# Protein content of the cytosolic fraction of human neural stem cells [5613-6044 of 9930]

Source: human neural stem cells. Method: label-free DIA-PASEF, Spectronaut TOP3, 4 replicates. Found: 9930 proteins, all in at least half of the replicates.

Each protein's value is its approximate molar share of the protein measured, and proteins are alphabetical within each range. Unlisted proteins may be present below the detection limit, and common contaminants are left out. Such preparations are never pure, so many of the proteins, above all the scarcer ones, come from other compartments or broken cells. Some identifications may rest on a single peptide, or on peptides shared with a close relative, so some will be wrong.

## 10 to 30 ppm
Gene	Protein	Usual location
ABCB5	ATP-binding cassette sub-family B member 5	cell membrane
ABCB8	Mitochondrial potassium channel ATP-binding subunit	mitochondrion
ABCC1	Multidrug resistance-associated protein 1	cell membrane and basolateral cell membrane
ACBD7	Acyl-CoA-binding domain-containing protein 7	
ACVR2B	Activin receptor type-2B	cell membrane
ADAM19	Disintegrin and metalloproteinase domain-containing protein 19	membrane
ADAM9	Disintegrin and metalloproteinase domain-containing protein 9	cell membrane and secreted
ADNP	Activity-dependent neuroprotector homeobox protein	nucleus and chromosome
AGA	N(4)-(beta-N-acetylglucosaminyl)-L-asparaginase	lysosome
AIRIM	AFG2-interacting ribosome maturation factor	nucleus and cytoplasm
ALAD	Delta-aminolevulinic acid dehydratase	cytoplasm and cytosol
ALKBH1	Nucleic acid dioxygenase ALKBH1	nucleus and mitochondrion
ALKBH7	Alpha-ketoglutarate-dependent dioxygenase alkB homolog 7, mitochondrial	mitochondrion
ANGPTL6	Angiopoietin-related protein 6	secreted
ANKRD13A	Ankyrin repeat domain-containing protein 13A	cell membrane and late endosome
ANKZF1	tRNA endonuclease ANKZF1	cytoplasm
AP3M2	AP-3 complex subunit mu-2	Golgi and cytoplasmic vesicle membrane
AP4S1	AP-4 complex subunit sigma-1	Golgi
AP5M1	AP-5 complex subunit mu-1	cytoplasm and cytosol
APC	Adenomatous polyposis coli protein	cell junction and adherens junction
APOOL	MICOS complex subunit MIC27	mitochondrion
ARAP1	Arf-GAP with Rho-GAP domain, ANK repeat and PH domain-containing protein 1	cytoplasm and Golgi
ARFRP1	ADP-ribosylation factor-related protein 1	Golgi
ARHGAP26	Rho GTPase-activating protein 26	endosome membrane and cytoplasm
ARHGAP33	Rho GTPase-activating protein 33	
ARHGEF26	Rho guanine nucleotide exchange factor 26	cell projection and ruffle
ARL10	ADP-ribosylation factor-like protein 10	
ARL4C	ADP-ribosylation factor-like protein 4C	cell projection and filopodium
ARL6IP6	ADP-ribosylation factor-like protein 6-interacting protein 6	nucleus
ARNT2	Aryl hydrocarbon receptor nuclear translocator 2	nucleus
ASAP1	Arf-GAP with SH3 domain, ANK repeat and PH domain-containing protein 1	cytoplasm and membrane
ASL	Argininosuccinate lyase	
ATP5IF1	ATPase inhibitor, mitochondrial	mitochondrion
ATP6V1G2	V-type proton ATPase subunit G 2	melanosome and cytoplasmic vesicle
AUTS2	Autism susceptibility gene 2 protein	nucleus and cytoplasm
B3GALT6	Beta-1,3-galactosyltransferase 6	Golgi
B9D1	B9 domain-containing protein 1	cytoplasm and cytoskeleton
BAG4	BAG family molecular chaperone regulator 4	cytoplasm
BBS2	BBSome complex member BBS2	cell projection and cilium membrane
BCAR1	Breast cancer anti-estrogen resistance protein 1	cell junction and focal adhesion
BCL10	B-cell lymphoma/leukemia 10	cytoplasm and perinuclear region
BCL9	B-cell CLL/lymphoma 9 protein	nucleus
BIN3	Bridging integrator 3	cytoplasm and cytoskeleton
BIRC2	Baculoviral IAP repeat-containing protein 2	cytoplasm and nucleus
BLOC1S3	Biogenesis of lysosome-related organelles complex 1 subunit 3	cytoplasm
BMP2K	BMP-2-inducible protein kinase	nucleus
BOLA2	BolA-like protein 2	cytoplasm and nucleus
BORCS6	BLOC-1-related complex subunit 6	lysosome
BTN2A1	Butyrophilin subfamily 2 member A1	membrane
C1GALT1	Glycoprotein-N-acetylgalactosamine 3-beta-galactosyltransferase 1	membrane
C1orf122	Uncharacterized protein C1orf122	
C2CD2	C2 domain-containing protein 2	membrane
C6orf47	Uncharacterized protein C6orf47	
C9orf72	Guanine nucleotide exchange factor C9orf72	cytoplasm and nucleus
CACHD1	VWFA and cache domain-containing protein 1	membrane
CACTIN	Splicing factor Cactin	nucleus and cytoplasm
CAMK2G	Calcium/calmodulin-dependent protein kinase type II subunit gamma	sarcoplasmic reticulum membrane
CAMKK2	Calcium/calmodulin-dependent protein kinase kinase 2	nucleus and cytoplasm
CAMKV	CaM kinase-like vesicle-associated protein	cell membrane and cytoplasmic vesicle membrane
CARNMT1	Carnosine N-methyltransferase	cytoplasm and cytosol
CAT	Catalase	peroxisome
CBFA2T2	Protein CBFA2T2	nucleus
CC2D1B	Coiled-coil and C2 domain-containing protein 1B	nucleus
CCDC102A	Coiled-coil domain-containing protein 102A	
CCDC51	Mitochondrial potassium channel	mitochondrion
CCDC85C	Coiled-coil domain-containing protein 85C	cell junction and tight junction
CCDC91	Coiled-coil domain-containing protein 91	membrane and Golgi
CCND1	G1/S-specific cyclin-D1	nucleus and cytoplasm
CDAN1	Codanin-1	cytoplasm and nucleus
CDR2L	Cerebellar degeneration-related protein 2-like	
CENATAC	Centrosomal AT-AC splicing factor	cytoplasm and cytoskeleton
CENPA	Histone H3-like centromeric protein A	nucleus and chromosome
CENPQ	Centromere protein Q	nucleus and chromosome
CEP350	Centrosome-associated protein 350	cytoplasm and cytoskeleton
CEP70	Centrosomal protein of 70 kDa	cytoplasm and cytoskeleton
CEP85	Centrosomal protein of 85 kDa	cytoplasm and cytoskeleton
CGGBP1	CGG triplet repeat-binding protein 1	nucleus
CHAC2	Glutathione-specific gamma-glutamylcyclotransferase 2	cytoplasm and cytosol
CHM	Rab proteins geranylgeranyltransferase component A 1	cytoplasm and cytosol
CHST10	Carbohydrate sulfotransferase 10	Golgi
CIC	Protein capicua homolog	nucleus
CILK1	Serine/threonine-protein kinase ICK	nucleus and cytoplasm
CNNM4	Metal transporter CNNM4	cell membrane
COASY	Bifunctional coenzyme A synthase	cytoplasm and mitochondrion
COL4A6	Collagen alpha-6(IV) chain	secreted and extracellular space
COMMD5	COMM domain-containing protein 5	cytoplasm and nucleus
COQ7	NADPH-dependent 3-demethoxyubiquinone 3-hydroxylase, mitochondrial	mitochondrion and nucleus
COQ8B	Atypical kinase COQ8B, mitochondrial	mitochondrion and cytoplasm
CRELD1	Protein disulfide isomerase CRELD1	membrane
CXorf38	Uncharacterized protein CXorf38	
CYB5R2	NADH-cytochrome b5 reductase 2	
DACH1	Dachshund homolog 1	nucleus
DCUN1D4	DCN1-like protein 4	nucleus
DDX31	ATP-dependent DNA helicase DDX31	nucleus and nucleolus
DEGS1	Sphingolipid delta(4)-desaturase DES1	mitochondrion and endoplasmic reticulum
DFFB	DNA fragmentation factor subunit beta	cytoplasm and nucleus
DGAT1	Diacylglycerol O-acyltransferase 1	endoplasmic reticulum
DGKA	Diacylglycerol kinase alpha	cytoplasm and cytosol
DHDDS	Dehydrodolichyl diphosphate synthase complex subunit DHDDS	endoplasmic reticulum
DHRS4	Dehydrogenase/reductase SDR family member 4	peroxisome and nucleus
DHX33	ATP-dependent RNA helicase DHX33	nucleus and nucleolus
DMPK	Myotonin-protein kinase	endoplasmic reticulum and nucleus
DNAAF6	Dynein axonemal assembly factor 6	cytoplasm and Golgi
DNAJC14	DnaJ homolog subfamily C member 14	endoplasmic reticulum
DNAL4	Dynein axonemal light chain 4	cytoplasm and cytoskeleton
DOCK10	Dedicator of cytokinesis protein 10	nucleus and cytoplasm
DOP1A	Protein DOP1A	Golgi
DPH6	Diphthine--ammonia ligase	
DPH7	Diphthine methyltransferase	
DSC2	Desmocollin-2	cell membrane and cell junction
E2F5	Transcription factor E2F5	nucleus
EEF1AKMT2	EEF1A lysine methyltransferase 2	cytoplasm and nucleus
EFHD1	EF-hand domain-containing protein D1	mitochondrion
EIF1B	Eukaryotic translation initiation factor 1b	
EIF4E3	Eukaryotic translation initiation factor 4E type 3	
ELMO1	Engulfment and cell motility protein 1	cytoplasm and cell membrane
ELP4	Elongator complex protein 4	cytoplasm and nucleus
EMSY	BRCA2-interacting transcriptional repressor EMSY	nucleus
EP400	E1A-binding protein p400	nucleus
EPHB6	Ephrin type-B receptor 6	membrane and secreted
ERCC5	DNA excision repair protein ERCC-5	nucleus and chromosome
ERCC6	DNA excision repair protein ERCC-6	nucleus and chromosome
ETNK1	Ethanolamine kinase 1	cytoplasm
FAAP100	Fanconi anemia core complex-associated protein 100	nucleus
FAAP24	Fanconi anemia core complex-associated protein 24	nucleus
FAM117A	Protein FAM117A	
FAM76B	Protein FAM76B	nucleus
FANCA	Fanconi anemia group A protein	nucleus and cytoplasm
FANCE	Fanconi anemia group E protein	nucleus
FANCF	Fanconi anemia group F protein	nucleus
FASTKD3	FAST kinase domain-containing protein 3, mitochondrial	mitochondrion
FBXL7	F-box/LRR-repeat protein 7	cytoplasm and cytoskeleton
FBXO3	F-box only protein 3	nucleus
FBXW11	F-box/WD repeat-containing protein 11	cytoplasm and nucleus
FCHO2	F-BAR domain only protein 2	membrane and clathrin-coated pit
FDX2	Ferredoxin-2, mitochondrial	mitochondrion
FEZ2	Fasciculation and elongation protein zeta-2	
FGD1	FYVE, RhoGEF and PH domain-containing protein 1	cytoplasm and cell projection
FHIP1B	FHF complex subunit HOOK-interacting protein 1B	
FIG4	Polyphosphoinositide phosphatase	endosome membrane
FKBP15	FK506-binding protein 15	cytoplasm and cell projection
FKBPL	FK506-binding protein-like	
FPGT	Fucose-1-phosphate guanylyltransferase	cytoplasm
FRA10AC1	Protein FRA10AC1	nucleus
FZD3	Frizzled-3	membrane and cell membrane
GEMIN6	Gem-associated protein 6	nucleus and nucleoplasm
GGA3	ADP-ribosylation factor-binding protein GGA3	Golgi and endosome membrane
GORASP1	Golgi reassembly-stacking protein 1	Golgi and endoplasmic reticulum
GPBP1	Vasculin	nucleus and cytoplasm
GPM6B	Neuronal membrane glycoprotein M6-b	cell membrane
GSTM4	Glutathione S-transferase Mu 4	cytoplasm
GSTT1	Glutathione S-transferase theta-1	cytoplasm
GTF2H4	General transcription factor IIH subunit 4	nucleus
GTPBP3	5-taurinomethyluridine-[tRNA] synthase subunit GTPB3, mitochondrial	mitochondrion and cytoplasm
GUSB	Beta-glucuronidase	lysosome
HECTD2	Probable E3 ubiquitin-protein ligase HECTD2	
HEXIM2	Protein HEXIM2	nucleus
HIRIP3	HIRA-interacting protein 3	nucleus
HJURP	Holliday junction recognition protein	nucleus and nucleolus
HMGN4	High mobility group nucleosome-binding domain-containing protein 4	nucleus
HRAS	GTPase HRas	cell membrane and Golgi
ID4	DNA-binding protein inhibitor ID-4	nucleus
IFT22	Intraflagellar transport protein 22 homolog	cell projection and cilium
IFT80	Intraflagellar transport protein 80 homolog	cytoplasm and cytoskeleton
IGDCC4	Immunoglobulin superfamily DCC subclass member 4	cell membrane
IKBKB	Inhibitor of nuclear factor kappa-B kinase subunit beta	cytoplasm and nucleus
IMP4	U3 small nucleolar ribonucleoprotein protein IMP4	nucleus and nucleolus
INTS13	Integrator complex subunit 13	nucleus and cytoplasm
INTS15	Integrator complex subunit 15	nucleus and chromosome
INTS6	Integrator complex subunit 6	nucleus and chromosome
INTS8	Integrator complex subunit 8	nucleus and chromosome
JARID2	Protein Jumonji	nucleus
JCAD	Junctional cadherin 5-associated protein	cell junction and adherens junction
JMJD6	Bifunctional arginine demethylase and lysyl-hydroxylase JMJD6	nucleus and nucleoplasm
KANK2	KN motif and ankyrin repeat domain-containing protein 2	cytoplasm and mitochondrion
KAT2B	Histone acetyltransferase KAT2B	nucleus and cytoplasm
KCTD10	BTB/POZ domain-containing adapter for CUL3-mediated RhoA degradation protein 3	nucleus
KDELR1	ER lumen protein-retaining receptor 1	Golgi and cytoplasmic vesicle
KDM2B	Lysine-specific demethylase 2B	nucleus and nucleolus
KHDRBS2	KH domain-containing, RNA-binding, signal transduction-associated protein 2	nucleus
KIF13B	Kinesin-like protein KIF13B	cytoplasm and cytoskeleton
KIFAP3	Kinesin-associated protein 3	
KIT	Mast/stem cell growth factor receptor Kit	cell membrane and cytoplasm
KLHDC8B	Kelch domain-containing protein 8B	cytoplasm and midbody
KLHL42	Kelch-like protein 42	cytoplasm and cytoskeleton
KLHL7	Kelch-like protein 7	nucleus and cytoplasm
KPTN	KICSTOR complex protein kaptin	lysosome and cell projection
KTI12	Protein KTI12 homolog	
KYAT1	Kynurenine--oxoglutarate transaminase 1	cytoplasm and cytosol
LAPTM4B	Lysosomal-associated transmembrane protein 4B	endomembrane system and late endosome membrane
LDLRAP1	Low density lipoprotein receptor adapter protein 1	cytoplasm
LENG8	Leukocyte receptor cluster member 8	
LIAS	Lipoyl synthase, mitochondrial	mitochondrion
LIMS1	LIM and senescent cell antigen-like-containing domain protein 1	cell junction and focal adhesion
LIN7A	Protein lin-7 homolog A	cell membrane and basolateral cell membrane
LINC02872	Uncharacterized protein encoded by LINC02872	
LMTK2	Serine/threonine-protein kinase LMTK2	membrane
LPCAT3	Lysophospholipid acyltransferase 5	endoplasmic reticulum
LRP6	Low-density lipoprotein receptor-related protein 6	cell membrane and endoplasmic reticulum
LRRCC1	Leucine-rich repeat and coiled-coil domain-containing protein 1	cytoplasm and cytoskeleton
LRSAM1	E3 ubiquitin-protein ligase LRSAM1	cytoplasm
LRTM1	Leucine-rich repeat and transmembrane domain-containing protein 1	membrane
LSM7	U6 snRNA-associated Sm-like protein LSm7	nucleus
LYN	Tyrosine-protein kinase Lyn	cell membrane and nucleus
MAP2K3	Dual specificity mitogen-activated protein kinase kinase 3	
MAPK11	Mitogen-activated protein kinase 11	cytoplasm and nucleus
MAPK1IP1L	MAPK-interacting and spindle-stabilizing protein-like	
MARF1	Meiosis regulator and mRNA stability factor 1	peroxisome
MBD3	Methyl-CpG-binding domain protein 3	nucleus and chromosome
MCRS1	Microspherule protein 1	nucleus and nucleolus
ME3	NADP-dependent malic enzyme, mitochondrial	mitochondrion
MED13	Mediator of RNA polymerase II transcription subunit 13	nucleus
MED7	Mediator of RNA polymerase II transcription subunit 7	nucleus
MEGF8	Multiple epidermal growth factor-like domains protein 8	membrane
METTL17	Ribosome assembly protein METTL17, mitochondrial	mitochondrion
MFSD5	Molybdate-anion transporter	cell membrane
MINK1	Misshapen-like kinase 1	cytoplasm and postsynaptic density
MKRN1	E3 ubiquitin-protein ligase makorin-1	
MMADHC	Cobalamin trafficking protein CblD	cytoplasm and mitochondrion
MPP1	55 kDa erythrocyte membrane protein	cell membrane and cell projection
MPV17	Mitochondrial inner membrane protein Mpv17	mitochondrion
MPV17L2	Mpv17-like protein 2	membrane and mitochondrion
MRPL42	Large ribosomal subunit protein mL42	mitochondrion
MRRF	Ribosome-recycling factor, mitochondrial	mitochondrion
MT-ND5	NADH-ubiquinone oxidoreductase chain 5	mitochondrion
MTIF3	Translation initiation factor IF-3, mitochondrial	mitochondrion
MTMR14	Phosphatidylinositol-3,5-bisphosphate 3-phosphatase MTMR14	cytoplasm
MTPN	Myotrophin	cytoplasm and nucleus
MUTYH	Adenine DNA glycosylase	nucleus and mitochondrion
MXRA8	Matrix remodeling-associated protein 8	cell membrane and cell junction
MYCN	N-myc proto-oncogene protein	nucleus
MYRF	Myelin regulatory factor	endoplasmic reticulum and nucleus
NAA20	N-alpha-acetyltransferase 20	cytoplasm and nucleus
NATD1	Protein NATD1	
NCEH1	Neutral cholesterol ester hydrolase 1	cell membrane and microsome
NEIL2	Endonuclease 8-like 2	nucleus
NEK4	Serine/threonine-protein kinase Nek4	cell projection and cilium
NEK7	Serine/threonine-protein kinase Nek7	nucleus and cytoplasm
NFKB2	Nuclear factor NF-kappa-B p100 subunit	nucleus and cytoplasm
NFKBIB	NF-kappa-B inhibitor beta	cytoplasm and nucleus
NFKBIE	NF-kappa-B inhibitor epsilon	cytoplasm
NGRN	Neugrin	nucleus and secreted
NHSL1	NHS-like protein 1	
NIPBL	Nipped-B-like protein	nucleus and chromosome
NLGN1	Neuroligin-1	cell membrane and postsynaptic density
NNAT	Neuronatin	
NOL10	Nucleolar protein 10	nucleus and nucleolus
NOS3	Nitric oxide synthase 3	cell membrane and membrane
NOTCH2	Neurogenic locus notch homolog protein 2	cell membrane and nucleus
NR2F2	COUP transcription factor 2	nucleus
NRBP2	Nuclear receptor-binding protein 2	cytoplasm
OIP5	Protein Mis18-beta	nucleus and chromosome
OPA3	Optic atrophy 3 protein	mitochondrion
OSBPL3	Oxysterol-binding protein-related protein 3	endoplasmic reticulum and cytoplasm
OSBPL5	Oxysterol-binding protein-related protein 5	endoplasmic reticulum
OSBPL6	Oxysterol-binding protein-related protein 6	cytoplasm and cytosol
PACSIN3	Protein kinase C and casein kinase substrate in neurons protein 3	cytoplasm and cell membrane
PANX1	Pannexin-1	cell membrane and endoplasmic reticulum
PAOX	Peroxisomal N(1)-acetyl-spermine/spermidine oxidase	peroxisome and cytoplasm
PAX6	Paired box protein Pax-6	nucleus
PAXIP1	PAX-interacting protein 1	nucleus and chromosome
PCNT	Pericentrin	cytoplasm and cytoskeleton
PDK2	[Pyruvate dehydrogenase (acetyl-transferring)] kinase isozyme 2, mitochondrial	mitochondrion
PDLIM3	PDZ and LIM domain protein 3	cytoplasm and myofibril
PEX3	Peroxisomal biogenesis factor 3	peroxisome
PFN3	Profilin-3	cytoplasm and cytoskeleton
PGAP2	Acyltransferase PGAP2	Golgi
PHACTR2	Phosphatase and actin regulator 2	membrane
PHF8	Histone lysine demethylase PHF8	nucleus and nucleolus
PINLYP	phospholipase A2 inhibitor and Ly6/PLAUR domain-containing protein	secreted
PIP4P2	Type 2 phosphatidylinositol 4,5-bisphosphate 4-phosphatase	late endosome membrane and lysosome
PISD	Phosphatidylserine decarboxylase proenzyme, mitochondrial	mitochondrion and cytoplasm
PLCE1	1-phosphatidylinositol 4,5-bisphosphate phosphodiesterase epsilon-1	cytoplasm and cytosol
PLCG2	1-phosphatidylinositol 4,5-bisphosphate phosphodiesterase gamma-2	membrane raft
PLEKHA1	Pleckstrin homology domain-containing family A member 1	cytoplasm and cell membrane
PLEKHA6	Pleckstrin homology domain-containing family A member 6	
PLEKHA7	Pleckstrin homology domain-containing family A member 7	cell junction and adherens junction
PLEKHF1	Pleckstrin homology domain-containing family F member 1	nucleus and cytoplasm
PLEKHG3	Pleckstrin homology domain-containing family G member 3	cytoplasm and cytoskeleton
PLEKHM2	Pleckstrin homology domain-containing family M member 2	cytoplasm and lysosome
PLPP6	Polyisoprenoid diphosphate/phosphate phosphohydrolase PLPP6	endoplasmic reticulum and nucleus
PMM1	Phosphomannomutase 1	cytoplasm
POLG	DNA polymerase subunit gamma-1	mitochondrion
POLQ	DNA polymerase theta	nucleus and chromosome
POLR3H	DNA-directed RNA polymerase III subunit RPC8	nucleus
PPIL2	RING-type E3 ubiquitin-protein ligase PPIL2	nucleus
PPM1E	Protein phosphatase 1E	nucleus and cytoplasm
PPP1R11	E3 ubiquitin-protein ligase PPP1R11	
PPP1R13L	RelA-associated inhibitor	cytoplasm and nucleus
PPP2R2D	Serine/threonine-protein phosphatase 2A 55 kDa regulatory subunit B delta isoform	cytoplasm
PRKCA	Protein kinase C alpha type	cytoplasm and cell membrane
PRKCD	Protein kinase C delta type	cytoplasm and perinuclear region
PRKCE	Protein kinase C epsilon type	cytoplasm and cytoskeleton
PROSER2	Proline and serine-rich protein 2	
PRR11	Proline-rich protein 11	cytoplasm and nucleus
PSMG4	Proteasome assembly chaperone 4	
PTEN	Phosphatidylinositol 3,4,5-trisphosphate 3-phosphatase and dual-specificity protein phosphatase PTEN	cytoplasm and nucleus
PTPMT1	Phosphatidylglycerophosphatase and protein-tyrosine phosphatase 1	mitochondrion
PWP2	Periodic tryptophan protein 2 homolog	nucleus and nucleolus
PYGO2	Pygopus homolog 2	nucleus
QSER1	Glutamine and serine-rich protein 1	chromosome
R3HCC1	R3H and coiled-coil domain-containing protein 1	
R3HCC1L	Coiled-coil domain-containing protein R3HCC1L	
RAB31	Ras-related protein Rab-31	Golgi and early endosome
RAB36	Ras-related protein Rab-36	Golgi
RAB3IP	Rab-3A-interacting protein	cytoplasm and nucleus
RABEP2	Rab GTPase-binding effector protein 2	cytoplasm and early endosome
RAP2C	Ras-related protein Rap-2c	cytoplasm and recycling endosome membrane
REEP4	Receptor expression-enhancing protein 4	endoplasmic reticulum
REL	Proto-oncogene c-Rel	nucleus
REXO4	RNA exonuclease 4	nucleus and nucleolus
RFX1	MHC class II regulatory factor RFX1	nucleus
RGS12	Regulator of G-protein signaling 12	nucleus and cytoplasm
RND3	Rho-related GTP-binding protein RhoE	Golgi
RNF25	E3 ubiquitin-protein ligase RNF25	cytoplasm
RPAIN	RPA-interacting protein	cytoplasm and nucleus
RPP14	Ribonuclease P protein subunit p14	nucleus and nucleolus
RPP25	Ribonuclease P protein subunit p25	nucleus and nucleolus
RPUSD4	Pseudouridylate synthase RPUSD4, mitochondrial	mitochondrion and nucleus
RRP8	Ribosomal RNA-processing protein 8	nucleus and nucleolus
RSPRY1	RING finger and SPRY domain-containing protein 1	secreted
RTKN	Rhotekin	
RTN4R	Reticulon-4 receptor	cell membrane and membrane raft
SAC3D1	SAC3 domain-containing protein 1	cytoplasm and cytoskeleton
SAFB2	Scaffold attachment factor B2	cytoplasm and nucleus
SC5D	Lathosterol oxidase	endoplasmic reticulum
SCAP	Sterol regulatory element-binding protein cleavage-activating protein	endoplasmic reticulum and Golgi
SCUBE1	Signal peptide, CUB and EGF-like domain-containing protein 1	secreted and cell membrane
SDHAF3	Succinate dehydrogenase assembly factor 3, mitochondrial	mitochondrion
SDSL	Serine dehydratase-like	
SECISBP2	Selenocysteine insertion sequence-binding protein 2	nucleus and mitochondrion
SEMA4B	Semaphorin-4B	membrane
SENP1	Sentrin-specific protease 1	nucleus and cytoplasm
SEPSECS	O-phosphoseryl-tRNA(Sec) selenium transferase	cytoplasm
SERINC1	Serine incorporator 1	endoplasmic reticulum
SH3BP5L	SH3 domain-binding protein 5-like	
SIAE	Sialate O-acetylesterase	lysosome and cytoplasm
SIL1	Nucleotide exchange factor SIL1	endoplasmic reticulum
SIN3B	Paired amphipathic helix protein Sin3b	nucleus
SLC18B1	MFS-type transporter SLC18B1	cytoplasmic vesicle and secretory vesicle membrane
SLC22A17	Solute carrier family 22 member 17	cell membrane and vacuole
SLC25A20	Mitochondrial carnitine/acylcarnitine carrier protein	mitochondrion
SLC25A46	Mitochondrial outer membrane protein SLC25A46	mitochondrion
SLC30A6	Zinc transporter 6	Golgi
SLC35F6	Solute carrier family 35 member F6	mitochondrion and lysosome
SLC39A7	Zinc transporter SLC39A7	endoplasmic reticulum and Golgi
SLC41A3	Solute carrier family 41 member 3	mitochondrion
SLC7A3	Cationic amino acid transporter 3	cell membrane
SLC9A6	Sodium/hydrogen exchanger 6	endosome membrane and recycling endosome membrane
SLIT2	Slit homolog 2 protein	secreted
SLU7	Pre-mRNA-splicing factor SLU7	nucleus and cytoplasm
SMAD1	Mothers against decapentaplegic homolog 1	cytoplasm and nucleus
SMCR8	Guanine nucleotide exchange protein SMCR8	cytoplasm and nucleus
SMIM8	Small integral membrane protein 8	membrane
SMPD4	Sphingomyelin phosphodiesterase 4	endoplasmic reticulum and Golgi
SMYD4	Protein-lysine N-methyltransferase SMYD4	nucleus and cytoplasm
SNN	Stannin	mitochondrion
SNX33	Sorting nexin-33	cytoplasm and cytosol
SORBS1	Sorbin and SH3 domain-containing protein 1	cell junction and adherens junction
SOWAHC	Ankyrin repeat domain-containing protein SOWAHC	
SOX1	Transcription factor SOX-1	nucleus
SOX13	Transcription factor SOX-13	nucleus and cytoplasm
SPATA1	Spermatogenesis-associated protein 1	cytoplasmic vesicle and secretory vesicle
SPATA33	Spermatogenesis-associated protein 33	cytoplasm and cytosol
SPG7	Mitochondrial inner membrane m-AAA protease component paraplegin	mitochondrion
SPINT2	Kunitz-type protease inhibitor 2	cell membrane and cytoplasm
SPRYD7	SPRY domain-containing protein 7	
SREK1	Splicing regulatory glutamine/lysine-rich protein 1	nucleus
SREK1IP1	Protein SREK1IP1	
ST6GALNAC3	Alpha-N-acetylgalactosaminide alpha-2,6-sialyltransferase 3	Golgi
STK25	Serine/threonine-protein kinase 25	cytoplasm and Golgi
STK38	Serine/threonine-protein kinase 38	nucleus and cytoplasm
SULF1	Extracellular sulfatase Sulf-1	endoplasmic reticulum and Golgi
TACC2	Transforming acidic coiled-coil-containing protein 2	cytoplasm and nucleus
TAF1C	TATA box-binding protein-associated factor RNA polymerase I subunit C	nucleus and nucleolus
TAF9	Transcription initiation factor TFIID subunit 9	nucleus
TBC1D9	TBC1 domain family member 9	
TERF2	Telomeric repeat-binding factor 2	nucleus and chromosome
TFB2M	Dimethyladenosine transferase 2, mitochondrial	mitochondrion
TGFBRAP1	Transforming growth factor-beta receptor-associated protein 1	cytoplasm and early endosome
TIMM23	Mitochondrial import inner membrane translocase subunit Tim23	mitochondrion
TMEM131	Transmembrane protein 131	membrane
TMEM167B	Protein kish-B	Golgi
TMEM41B	Transmembrane protein 41B	endoplasmic reticulum and endomembrane system
TMF1	TATA element modulatory factor	cytoplasm and nucleus
TMLHE	Trimethyllysine dioxygenase, mitochondrial	mitochondrion
TRAM1	Translocating chain-associated membrane protein 1	endoplasmic reticulum
TRIM11	E3 ubiquitin-protein ligase TRIM11	cytoplasm and nucleus
TSTD1	Thiosulfate:glutathione sulfurtransferase	cytoplasm and perinuclear region
TTC14	Tetratricopeptide repeat protein 14	
TTC7B	Tetratricopeptide repeat protein 7B	cytoplasm and cytosol
TUBGCP5	Gamma-tubulin complex component 5	cytoplasm and cytoskeleton
TXN2	Thioredoxin, mitochondrial	mitochondrion
TXNDC15	Thioredoxin domain-containing protein 15	cell projection and cilium membrane
UBE2B	Ubiquitin-conjugating enzyme E2 B	cell membrane and nucleus
UBE2D1	Ubiquitin-conjugating enzyme E2 D1	cytoplasm
UBE2F	NEDD8-conjugating enzyme UBE2F	
UBL5	Ubiquitin-like protein 5	cytoplasm and nucleus
UCKL1	Uridine-cytidine kinase-like 1	cytoplasm and nucleus
USP3	Ubiquitin carboxyl-terminal hydrolase 3	nucleus and cytoplasm
USP30	Ubiquitin carboxyl-terminal hydrolase 30	mitochondrion
USP34	Ubiquitin carboxyl-terminal hydrolase 34	
USP38	Ubiquitin carboxyl-terminal hydrolase 38	cytoplasm and nucleus
VHL	von Hippel-Lindau disease tumor suppressor	cytoplasm and cell membrane
WDR19	WD repeat-containing protein 19	cell projection and cilium
WDR24	GATOR2 complex protein WDR24	lysosome
WDR55	WD repeat-containing protein 55	nucleus and nucleolus
WFIKKN1	WAP, Kazal, immunoglobulin, Kunitz and NTR domain-containing protein 1	secreted
WIPF1	WAS/WASL-interacting protein family member 1	cytoplasmic vesicle and cytoplasm
WRAP73	WD repeat-containing protein WRAP73	cytoplasm and cytoskeleton
YTHDC1	YTH domain-containing protein 1	nucleus
ZBTB10	Zinc finger and BTB domain-containing protein 10	nucleus
ZC3H6	Zinc finger CCCH domain-containing protein 6	
ZCCHC4	rRNA N(6)-adenosine-methyltransferase ZCCHC4	nucleus and nucleolus
ZCCHC9	Zinc finger CCHC domain-containing protein 9	nucleus and nucleolus
ZEB1	Zinc finger E-box-binding homeobox 1	nucleus
ZFYVE9	Zinc finger FYVE domain-containing protein 9	cytoplasm and early endosome membrane
ZKSCAN1	Zinc finger protein with KRAB and SCAN domains 1	nucleus
ZKSCAN8	Zinc finger protein with KRAB and SCAN domains 8	nucleus
ZMYM1	Zinc finger MYM-type protein 1	nucleus
ZNF106	Zinc finger protein 106	nucleus and nucleolus
ZNF385A	Zinc finger protein 385A	cytoplasm and nucleus
ZNF485	Zinc finger protein 485	nucleus
ZNF564	Zinc finger protein 564	nucleus
ZNF625	Zinc finger protein 625	nucleus
ZNF668	Zinc finger protein 668	nucleus
ZNF730	Putative zinc finger protein 730	nucleus
ZNF8	Zinc finger protein 8	nucleus
ZNHIT2	Zinc finger HIT domain-containing protein 2	
ZNHIT3	Zinc finger HIT domain-containing protein 3	cytoplasm and nucleus
ZNRD2	Protein ZNRD2	cytoplasm
ZNRF2	E3 ubiquitin-protein ligase ZNRF2	endosome membrane and lysosome